## Peptidase S59 domain-containing protein (OsJ_35341) in Oryza sativa

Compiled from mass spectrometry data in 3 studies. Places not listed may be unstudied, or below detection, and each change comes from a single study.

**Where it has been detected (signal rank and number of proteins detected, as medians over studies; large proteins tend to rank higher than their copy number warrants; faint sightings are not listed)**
cultured cells; rank 920 of 1900 (1 study)
seed; rank 2200 of 6000 (1 study)
leaf; rank 3000 of 7700 (2 studies, 2600 to 3300)

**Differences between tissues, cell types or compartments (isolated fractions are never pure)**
seed vs leaf [Oryza sativa]: 1.6-fold higher (n=3)